Chlamydomonas reinhardtii CHLRE_02g084000v5, Uncharacterized protein

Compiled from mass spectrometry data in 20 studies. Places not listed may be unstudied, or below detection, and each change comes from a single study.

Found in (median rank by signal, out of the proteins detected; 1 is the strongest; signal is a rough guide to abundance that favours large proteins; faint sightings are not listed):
  cultured cells	no. 580 of 2600 (18 studies, middle half 420 to 800)

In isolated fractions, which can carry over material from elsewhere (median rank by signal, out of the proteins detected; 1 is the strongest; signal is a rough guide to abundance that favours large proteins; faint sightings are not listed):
  cultured cells, thylakoids	no. 520 of 2200 (1 study)

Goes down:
  Chlamydomonas reinhardtii cells grown photoautotrophically in TP medium (strains CC-124, CC-125 and CC-4375 IFT46::YFP) | high light for 24 h vs normal light | 1.6-fold (n=12)
  Chlamydomonas reinhardtii CC-4349 cells grown photoautotrophically | very low CO2 (24 h) vs high CO2, in wild type | 2.7-fold (n=6)
  Chlamydomonas reinhardtii CC-4349 cells grown photoautotrophically | very low CO2 (24 h) vs high CO2, in CP12 deletion mutant | 2.3-fold (n=6)

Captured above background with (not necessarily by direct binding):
  anti-HA pull-downs from Chlamydomonas reinhardtii cells | HA-tagged uS3 pull-down (chloramphenicol) vs wild-type untagged control pull-down | 17-fold (n=3)